At1g30720 (Berberine bridge enzyme-like 10), Arabidopsis thaliana [Q9SA87]

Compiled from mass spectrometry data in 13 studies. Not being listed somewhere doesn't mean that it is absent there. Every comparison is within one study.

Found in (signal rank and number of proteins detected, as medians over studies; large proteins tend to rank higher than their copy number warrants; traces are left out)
  root	rank 1300 of 6600 (5 studies, 580 to 2700)
  seedling	rank 2400 of 6300 (3 studies, 1400 to 4000)
  shoot	rank 2800 of 6100 (2 studies, 2800 to 2900)
  whole plant	rank 3200 of 5600 (2 studies, 2100 to 4300)
  leaf	rank 2900 of 4300 (1 study)

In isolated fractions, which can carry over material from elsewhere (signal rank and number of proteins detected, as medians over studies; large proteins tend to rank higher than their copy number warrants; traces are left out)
  leaf apoplast, apoplastic fluid (Arabidopsis thaliana with Albugo candida)	rank 180 of 2000 (1 study)
  leaf apoplast, apoplastic fluid (Arabidopsis thaliana with Albugo laibachii)	rank 300 of 2000 (1 study)

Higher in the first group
  Albugo candida Nc2 infection (10 days) vs uninfected, in apoplastic fluid from leaves of Arabidopsis thaliana: 10-fold (n=3)
  10 mM KNO3 vs 1 mM KNO3, in Col-0 wild type, in roots of 11-day-old Arabidopsis thaliana seedlings: 2.2-fold (n=4)

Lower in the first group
  96 h white light vs 0 h (etiolated), in whole seedlings of Arabidopsis thaliana Col-0 grown 3 days in the dark: 2.1-fold (n=3)
  nitrogen starvation vs control with nitrogen, in Arabidopsis thaliana Col-0 plants: 4.5-fold (n=4)
  nitrogen starvation vs control with nitrogen, in atg7 knockout, in Arabidopsis thaliana plants: 3.3-fold (n=4)
  nitrogen starvation vs control with nitrogen, in atg8 nine-gene mutant, in Arabidopsis thaliana plants: 4.9-fold (n=4)

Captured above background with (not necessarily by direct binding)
  AHA-labelled click enrichment vs no-AHA control, in click-enriched newly synthesized proteins from Arabidopsis thaliana seedlings: 4.8-fold (n=4)